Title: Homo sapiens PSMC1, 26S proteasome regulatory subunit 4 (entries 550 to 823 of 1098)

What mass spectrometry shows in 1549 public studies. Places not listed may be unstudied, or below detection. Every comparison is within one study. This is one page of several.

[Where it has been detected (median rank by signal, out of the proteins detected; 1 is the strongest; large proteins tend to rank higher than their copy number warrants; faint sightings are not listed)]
- brown adipocytes; no. 590 of 3100 (1 study)
- cortical plate; no. 540 of 2600 (1 study)
- prostate tumor xenograft; no. 420 of 1500 (1 study)
- SUP-T1 cells; no. 560 of 2700 (2 studies, 510 to 620)
- LS1034 cells; no. 960 of 7900 (1 study)
- SW1990 cells; no. 910 of 7000 (1 study)
- SK-MEL-239 cells; no. 750 of 4700 (1 study)
- AsPC-1 cells; no. 690 of 4000 (3 studies, 670 to 950)
- liver spheroids; no. 660 of 3700 (2 studies, 650 to 680)
- nasal mucosa; no. 690 of 4000 (1 study)
- ovarian carcinoma; no. 730 of 4400 (1 study)
- skull bone marrow; no. 720 of 4300 (1 study)
- KGN cells; no. 700 of 4100 (3 studies, 640 to 1000)
- endometrial organoids; no. 360 of 1100 (1 study)
- SK-N-SH cells (Homo sapiens with West Nile virus); no. 630 of 3200 (1 study)
- esophagus; no. 580 of 2800 (6 studies, 390 to 1200)
- intestinal organoids; no. 380 of 1200 (2 studies, 190 to 580)
- intrahepatic cholangiocarcinoma cell lines; no. 570 of 2700 (1 study)
- epidermal keratinocytes; no. 600 of 2900 (3 studies, 540 to 680)
- skull; no. 730 of 4200 (2 studies, 500 to 960)
- cardiac organoids; no. 810 of 5200 (2 studies, 680 to 940)
- cerebral cortex; no. 830 of 5500 (5 studies, 640 to 1300)
- H292 cells; no. 460 of 1700 (1 study)
- CD8+ T cell clones; no. 600 of 2800 (1 study)
- LN-18 cells; no. 540 of 2300 (1 study)
- RPTEC/TERT1 cells; no. 650 of 3300 (2 studies, 570 to 740)
- VCaP cells; no. 900 of 6300 (2 studies, 560 to 1200)
- hepatic stellate cells; no. 910 of 6400 (1 study)
- H1688 cells; no. 530 of 2200 (1 study)
- glioblastoma cells; no. 690 of 3600 (7 studies, 260 to 1200)
- hCMEC/D3 cells; no. 850 of 5500 (2 studies, 720 to 970)
- testis; no. 710 of 3900 (2 studies, 680 to 750)
- primary hepatocytes; no. 800 of 4900 (3 studies, 700 to 960)
- ALL-SIL cells; no. 660 of 3300 (1 study)
- LNCaP-abl cells; no. 500 of 1900 (1 study)
- left atrial appendage; no. 540 of 2200 (1 study)
- SK-N-SH cells (Homo sapiens with Japanese encephalitis virus); no. 660 of 3200 (1 study)
- podocytes; no. 600 of 2700 (2 studies, 560 to 640)
- OCI cells; no. 620 of 2900 (1 study)
- gingival crevicular fluid (Homo sapiens with microbial community); no. 580 of 2500 (1 study)
- H226 cells; no. 660 of 3100 (1 study)
- type 1 skeletal muscle fibers; no. 510 of 1900 (1 study)
- HaCaT cells; no. 590 of 2500 (9 studies, middle half 560 to 770)
- ReN-derived astrocytes; no. 570 of 2300 (1 study)
- CD4+CCR6+ T cells; no. 840 of 5000 (1 study)
- hepatocyte-like cells; no. 680 of 3300 (1 study)
- temporal cortex; no. 820 of 4800 (2 studies, 720 to 930)
- skin tumor; no. 960 of 6500 (1 study)
- SK-N-BE(2)-C cells; no. 820 of 4700 (1 study)
- iPSC-derived microglia; no. 660 of 3100 (3 studies, 660 to 820)
- cytotrophoblast progenitor cells; no. 650 of 2900 (1 study)
- monocyte-derived macrophages; no. 750 of 3900 (10 studies, middle half 640 to 960)
- Huh-7 Lunet cells; no. 620 of 2700 (1 study)
- proximal tubular epithelial cells; no. 960 of 6400 (1 study)
- retina; no. 770 of 4100 (2 studies, 640 to 910)
- naive T cells; no. 890 of 5400 (1 study)
- left ventricle; no. 860 of 5000 (5 studies, 710 to 1300)
- SK-N-SH cells; no. 700 of 3300 (1 study)
- ventricular zone; no. 620 of 2600 (1 study)
- NCI-H23 cells; no. 900 of 5400 (2 studies, 770 to 1000)
- dentate gyrus; no. 850 of 4900 (1 study)
- neuroblastoma cells; no. 490 of 1600 (3 studies, 370 to 490)
- vertebra; no. 930 of 5700 (1 study)
- perirhinal cortex; no. 870 of 4900 (1 study)
- glomeruli; no. 770 of 3800 (2 studies, 650 to 890)
- T cells; no. 760 of 3700 (7 studies, 380 to 1100)
- pancreatic ductal adenocarcinoma cells; no. 470 of 1400 (1 study)
- CFPAC-1 cells; no. 580 of 2200 (2 studies, 550 to 610)
- patient-derived glioblastoma cells; no. 800 of 4100 (1 study)
- paraganglioma; no. 730 of 3500 (1 study)
- H1944 cells; no. 640 of 2700 (1 study)
- C1R cells; no. 590 of 2200 (1 study)
- CA1 region of hippocampus; no. 920 of 5300 (1 study)
- bone marrow mesenchymal progenitor cells; no. 740 of 3500 (1 study)
- peripheral blood leukemia cells; no. 950 of 5600 (3 studies, 900 to 960)
- BE(2)-C cells; no. 930 of 5400 (2 studies, 870 to 1000)
- bone marrow plasma cells; no. 890 of 4900 (2 studies, 420 to 1400)
- NLF cells; no. 760 of 3600 (1 study)
- OV231 cells; no. 1100 of 7200 (1 study)
- differentiated SH-SY5Y cells; no. 460 of 1300 (1 study)
- RERF-LC-KJ cells; no. 730 of 3300 (1 study)
- Hs 766T cells; no. 630 of 2400 (2 studies, 590 to 670)
- cholangiocytes; no. 1100 of 7500 (1 study)
- craniopharyngioma; no. 780 of 3600 (1 study)
- MCF7-TR cells; no. 460 of 1300 (1 study)
- monocytes (Homo sapiens with Zika virus); no. 690 of 2800 (1 study)
- naive B cells; no. 750 of 3300 (2 studies, 700 to 800)
- SCC-25 cells; no. 740 of 3300 (1 study)
- brain; no. 890 of 4700 (5 studies, 840 to 1300)
- mammary xenograft tumor (Homo sapiens with Mus musculus); no. 1200 of 8100 (1 study)
- glioblastoma tumor; no. 740 of 3100 (1 study)
- C-33 A cells; no. 490 of 1400 (1 study)
- testicular peritubular cells; no. 670 of 2600 (2 studies, 540 to 790)
- pancreas; no. 890 of 4500 (5 studies, 850 to 1100)
- nasal epithelium ALI culture; no. 860 of 4300 (1 study)
- HCC1937 cells; no. 840 of 4100 (1 study)
- OE33 cells; no. 890 of 4600 (2 studies, 750 to 1000)
- blood neutrophils; no. 780 of 3500 (10 studies, middle half 710 to 1100)
- bone marrow leukemic blasts; no. 620 of 2200 (1 study)
- skin; no. 750 of 3200 (12 studies, middle half 600 to 840)
- endometrium; no. 840 of 4000 (1 study)
- mature monocyte-derived dendritic cells (Homo sapiens with human herpesvirus 1); no. 820 of 3800 (1 study)
- nasal epithelium ALI culture (Homo sapiens with Severe acute respiratory syndrome coronavirus 2); no. 880 of 4300 (1 study)
- bile; no. 600 of 2000 (2 studies, 460 to 750)
- mitral valve; no. 730 of 3000 (1 study)
- H1792 cells; no. 730 of 2900 (1 study)
- NBL-S cells; no. 850 of 3900 (1 study)
- monocytes; no. 730 of 2900 (4 studies, 660 to 780)
- tear fluid; no. 710 of 2700 (6 studies, 420 to 1200)
- breast; no. 700 of 2600 (5 studies, 520 to 1800)
- CD4+ T cells; no. 980 of 5200 (4 studies, 340 to 1500)
- PL45 cells; no. 680 of 2500 (1 study)
- low-density neutrophils; no. 780 of 3200 (1 study)
- QH cells; no. 810 of 3500 (1 study)
- synovial fibroblasts; no. 870 of 4100 (2 studies, 560 to 1200)
- pelvis; no. 1000 of 5400 (1 study)
- semen; no. 580 of 1800 (1 study)
- skin-derived mast cells; no. 880 of 4100 (1 study)
- Capan-2 cells; no. 680 of 2400 (3 studies, 420 to 870)
- CD3+ T cells; no. 780 of 3100 (1 study)
- liver; no. 960 of 4700 (21 studies, middle half 830 to 1100)
- bone marrow; no. 870 of 3800 (2 studies, 690 to 1000)
- myotubes; no. 710 of 2500 (3 studies, 650 to 830)
- WM-266-4 cells; no. 700 of 2500 (1 study)
- thymus; no. 780 of 3100 (1 study)
- anterior lens capsule; no. 1000 of 5500 (1 study)
- peripheral blood AML blasts; no. 1100 of 5500 (1 study)
- ME-1 cells; no. 1100 of 5800 (1 study)
- CD34+ bone marrow cells; no. 910 of 4100 (1 study)
- BJ fibroblasts; no. 710 of 2500 (1 study)
- HCT-15 cells; no. 1100 of 5900 (2 studies, 350 to 1800)
- mature monocyte-derived dendritic cells (Homo sapiens with human herpesvirus 2); no. 890 of 3800 (1 study)
- SK-BR-3 cells; no. 1100 of 5600 (3 studies, 660 to 1700)
- placental villi (Homo sapiens with Zika virus); no. 820 of 3200 (1 study)
- trigeminal ganglion; no. 690 of 2300 (1 study)
- right ventricle myocardium; no. 740 of 2600 (1 study)
- iPSC-derived skeletal muscle cells; no. 490 of 1200 (1 study)
- bone marrow reticulocytes; no. 610 of 1700 (1 study)
- SU-DIPGXIII cells; no. 750 of 2600 (1 study)
- pancreatic tumor; no. 1000 of 5100 (4 studies, 570 to 1400)
- Huh7 xenograft tumor (Homo sapiens with Mus musculus); no. 980 of 4400 (1 study)
- subcutaneous adipose tissue; no. 820 of 3100 (4 studies, 470 to 960)
- C3A cells; no. 860 of 3400 (1 study)
- tumor-associated macrophages; no. 1000 of 4700 (2 studies, 560 to 1500)
- tonsil; no. 1000 of 5000 (1 study)
- cortical neurons; no. 690 of 2200 (1 study)
- monocyte-derived mature dendritic cells; no. 930 of 3900 (1 study)
- skeletal muscle fibers; no. 690 of 2200 (7 studies, 360 to 1300)
- iris; no. 780 of 2800 (1 study)
- CD8+ T cells; no. 730 of 2400 (4 studies, 550 to 880)
- blood platelets; no. 760 of 2600 (2 studies, 520 to 1000)
- oocytes; no. 660 of 1900 (1 study)
- thyroid gland; no. 970 of 4100 (2 studies)
- glioblastoma stem cells; no. 820 of 2900 (2 studies, 490 to 1100)
- liver metastasis; no. 1300 of 7000 (1 study)
- HEK293T cells (Homo sapiens with Severe acute respiratory syndrome coronavirus 2); no. 1100 of 5200 (1 study)
- colorectal tumor; no. 960 of 4000 (5 studies, 820 to 1100)
- colon; no. 1000 of 4300 (8 studies, middle half 660 to 1100)
- honeycomb cyst airway; no. 900 of 3500 (1 study)
- kidney organoids; no. 950 of 3800 (2 studies, 820 to 1100)
- acute myeloid leukemia cells; no. 1000 of 4300 (1 study)
- upper respiratory tract swabs (Homo sapiens with Severe acute respiratory syndrome coronavirus 2); no. 530 of 1200 (1 study)
- CuFi-5 cells; no. 930 of 3700 (1 study)
- entorhinal cortex; no. 1100 of 4800 (1 study)
- hippocampus; no. 1000 of 4200 (3 studies, 970 to 1000)
- conventional CD4+ T cells; no. 850 of 3000 (1 study)
- oral squamous cell carcinoma tissue; no. 640 of 1700 (1 study)
- premotor cortex; no. 940 of 3700 (1 study)
- placental villi; no. 890 of 3200 (1 study)
- iPSC-derived neural stem cells; no. 610 of 1500 (1 study)
- intervertebral disc (Homo sapiens with Mycobacterium tuberculosis); no. 580 of 1400 (1 study)
- RT-112 cells; no. 790 of 2600 (2 studies, 620 to 970)
- lung; no. 910 of 3400 (9 studies, middle half 710 to 1100)
- ovary; no. 950 of 3600 (2 studies, 870 to 1000)
- monocyte-derived mature dendritic cells (Homo sapiens with Human alphaherpesvirus 2); no. 980 of 3900 (1 study)
- adipose-derived stem cells; no. 880 of 3100 (1 study)
- monocyte-derived mature dendritic cells (Homo sapiens with Human alphaherpesvirus 1); no. 990 of 3900 (1 study)
- right atrial appendage; no. 1000 of 3900 (1 study)
- B cells; no. 860 of 2900 (3 studies, 650 to 1600)
- gingival epithelial cells; no. 540 of 1100 (1 study)
- MDA-MB-435 cells; no. 730 of 2000 (1 study)
- kidney cortex; no. 1100 of 4600 (2 studies, 1100 to 1200)
- brainstem; no. 1000 of 4000 (1 study)
- sonicate fluid; no. 850 of 2700 (1 study)
- alveolar type 2 epithelial cells; no. 830 of 2600 (1 study)
- infrarenal aorta; no. 790 of 2300 (1 study)
- regulatory T cells; no. 910 of 3100 (1 study)
- substantia nigra; no. 1200 of 5000 (2 studies, 480 to 1800)
- metastatic tumor; no. 750 of 2100 (1 study)
- platelets; no. 940 of 3300 (6 studies, 490 to 1300)
- MKN cells; no. 780 of 2200 (1 study)
- mature monocyte-derived dendritic cells; no. 1000 of 3800 (1 study)
- occipital artery; no. 1100 of 4200 (1 study)
- HSC-6 cells; no. 950 of 3200 (1 study)
- chronic lymphocytic leukemia cells; no. 1000 of 3800 (3 studies, 630 to 1500)
- lung alveoli; no. 690 of 1700 (1 study)
- low-grade serous ovarian cancer cells; no. 980 of 3400 (1 study)
- prostate cancer organoids; no. 1400 of 7100 (1 study)
- NUGC cells; no. 800 of 2200 (1 study)
- frontal lobe; no. 920 of 3000 (1 study)
- epidermis; no. 810 of 2300 (3 studies, 800 to 890)
- temporal artery; no. 1100 of 4200 (1 study)
- iPSC-derived neural stem cells (Homo sapiens with Zika virus); no. 660 of 1500 (1 study)
- NCM460 cells; no. 630 of 1300 (1 study)
- placenta; no. 780 of 2100 (2 studies, 610 to 950)
- RH36 cells; no. 1100 of 4300 (1 study)
- menstrual blood-derived mesenchymal stem cells; no. 620 of 1300 (1 study)
- pancreatic tumor epithelium; no. 980 of 3200 (1 study)
- ascending colon; no. 830 of 2300 (1 study)
- rectal cancer; no. 1100 of 4000 (1 study)
- HEK293T cells (Homo sapiens with Human immunodeficiency virus 1); no. 490 of 800 (1 study)
- monocyte-derived dendritic cells; no. 810 of 2100 (1 study)
- esophageal epithelium; no. 880 of 2500 (1 study)
- PEO1 cells; no. 1400 of 6300 (1 study)
- skeletal muscle; no. 810 of 2100 (17 studies, middle half 640 to 910)
- neutrophils; no. 980 of 3100 (4 studies, 870 to 1100)
- HBLAK cells; no. 870 of 2400 (1 study)
- ileum; no. 1100 of 3500 (1 study)
- heart; no. 950 of 2800 (5 studies, 620 to 1400)
- bile duct; no. 1200 of 4600 (1 study)
- tumor interstitial fluid; no. 860 of 2200 (1 study)
- iPSC-derived neural stem cells (Homo sapiens with Dengue virus); no. 700 of 1500 (1 study)
- meninges; no. 960 of 2800 (2 studies, 460 to 1500)
- muscle-tendon tissue; no. 1000 of 3000 (1 study)
- pancreatic stroma; no. 1300 of 5300 (1 study)
- MDA-MB-415 cells; no. 1200 of 4000 (1 study)
- olfactory mucosa; no. 1100 of 3300 (1 study)
- lung adenocarcinoma cells; no. 1500 of 7100 (2 studies, 770 to 2300)
- fibroblastic foci; no. 820 of 2000 (2 studies, 630 to 1000)
- uterine fluid; no. 900 of 2400 (1 study)
- epithelium overlying fibroblastic foci; no. 920 of 2500 (1 study)
- middle temporal gyrus; no. 1100 of 3200 (1 study)
- air-liquid interface bronchial epithelial cultures (Homo sapiens with Rhinovirus C); no. 810 of 1900 (1 study)
- pancreatic cancer cell lines; no. 1100 of 3500 (1 study)
- cultured breast cell line; no. 1500 of 6900 (1 study)
- colon mucosa; no. 1100 of 3700 (4 studies, 940 to 1200)
- kidney; no. 1000 of 3000 (7 studies, 580 to 1600)
- chorionic villi; no. 520 of 770 (1 study)
- saliva; no. 650 of 1200 (1 study)
- peripheral blood leukocytes; no. 1200 of 4100 (1 study)
- hepatocytes; no. 1100 of 3500 (7 studies, 520 to 1700)
- thoracic aorta; no. 1600 of 6800 (1 study)
- hepatocyte spheroids; no. 1100 of 3200 (3 studies, 1000 to 1100)
- mature scar; no. 720 of 1400 (1 study)
- high-grade glioma; no. 1100 of 3500 (2 studies, 1100 to 1200)
- VM-Cub-1 cells; no. 940 of 2400 (1 study)
- small airway; no. 990 of 2600 (1 study)
- lens; no. 570 of 880 (2 studies, 460 to 690)
- gingiva; no. 730 of 1400 (1 study)
- HEK293T cells (Homo sapiens with Human immunodeficiency virus 2); no. 580 of 890 (1 study)
- frontal cortex; no. 1200 of 3900 (4 studies, 870 to 1600)
- gastric tumor tissue; no. 750 of 1500 (1 study)
- HepaRG cells; no. 920 of 2200 (3 studies, 850 to 1100)
- heart left ventricle; no. 1100 of 3100 (5 studies, 480 to 1500)
- IMR-32 cells; no. 1100 of 3200 (1 study)
- gastric tumor tissue immune cells; no. 800 of 1600 (1 study)
- jejunal enteroids; no. 1600 of 6700 (1 study)
- endometrial stromal cells; no. 710 of 1300 (1 study)
- sensorimotor cortex; no. 1200 of 3200 (1 study)
- melanoma tumor; no. 1100 of 2700 (1 study)
- amnion; no. 950 of 2100 (1 study)
- glomerulus; no. 890 of 1800 (2 studies, 730 to 1000)
- teratoma; no. 1200 of 3400 (1 study)
- spleen; no. 1200 of 3200 (1 study)
- femoral artery; no. 1300 of 3600 (1 study)
- dorsolateral prefrontal cortex; no. 1100 of 2800 (1 study)
- adipose tissue mast cells; no. 1200 of 3000 (1 study)
- umbilical cord blood; no. 1000 of 2200 (1 study)
- Huh7 cells (Homo sapiens with Zika virus); no. 920 of 1800 (1 study)
- Huh7 cells (Homo sapiens with Poliovirus); no. 920 of 1800 (1 study)
- amniotic fluid cells; no. 1000 of 2200 (2 studies, 990 to 1100)
- diffuse intrinsic pontine glioma cells; no. 1100 of 2600 (1 study)
- temporal lobe; no. 1300 of 3800 (1 study)
- visceral adipose tissue; no. 1100 of 2400 (2 studies, 910 to 1200)